# rae-1 (mRNA export factor rae-1) in Caenorhabditis elegans

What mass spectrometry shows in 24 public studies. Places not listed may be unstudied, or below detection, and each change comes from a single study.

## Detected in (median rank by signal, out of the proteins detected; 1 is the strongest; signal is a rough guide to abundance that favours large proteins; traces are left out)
* gonad [rank 970 of 2500 (1 study)]
* whole organism [rank 1300 of 4500 (5 studies, 1200 to 2600)]
* whole animal [rank 1600 of 4700 (4 studies, 1300 to 1900)]
* whole body [rank 2200 of 5100 (7 studies, 1000 to 2800)]
* L4 larva [rank 2300 of 6000 (1 study)]
* young adult [rank 2300 of 5200 (2 studies, 1600 to 2900)]
* gravid adult [rank 2100 of 3400 (1 study)]
* larva [rank 2200 of 3300 (1 study)]

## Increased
* added Sip1 vs no added chaperone, in insoluble fraction of lysate from non-synchronized hsp-17 deletion Caenorhabditis elegans heated at 37 °C: 8.9-fold (n=4)

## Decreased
* added Sip1 vs no added chaperone, in soluble fraction of lysate from non-synchronized hsp-17 deletion Caenorhabditis elegans heated at 37 °C: 1.5-fold (n=4)

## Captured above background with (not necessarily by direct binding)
* GS::RPM-1 (wild-type or ligase-dead) pull-down vs GS::GFP pull-down, in mixed-stage Caenorhabditis elegans whole-animal lysates, GS-tag affinity purifications: quantified only in RPM-1 baits (n=6)
* TurboID::NPP-14 pull-down vs TurboID::PIE-1 3'UTR control, in TurboID proximity-labelling pull-downs from adult Caenorhabditis elegans: 34-fold (n=3)

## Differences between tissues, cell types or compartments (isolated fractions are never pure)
* gonad vs intestine, single-worm tissue, in Caenorhabditis elegans: 10-fold higher (n=6)
* gonad vs intestine, tissue pooled from five worms, in Caenorhabditis elegans: 4.1-fold higher (n=4)
* gonad vs intestine, in Caenorhabditis elegans: 9.7-fold higher (n=3)